# IGSF8 Immunoglobulin superfamily member 8, Sus scrofa

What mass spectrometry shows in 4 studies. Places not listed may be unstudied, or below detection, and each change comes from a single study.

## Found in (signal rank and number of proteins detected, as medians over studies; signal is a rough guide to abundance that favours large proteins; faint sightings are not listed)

caudate nucleus	no. 360 of 5100 (1 study)
cerebral cortex	no. 450 of 4600 (1 study)
cerebrospinal fluid	no. 220 of 740 (1 study)
pituitary gland	no. 1800 of 6400 (1 study)
anterior pituitary cells	no. 3900 of 6400 (1 study)
pancreas	no. 4700 of 6900 (1 study)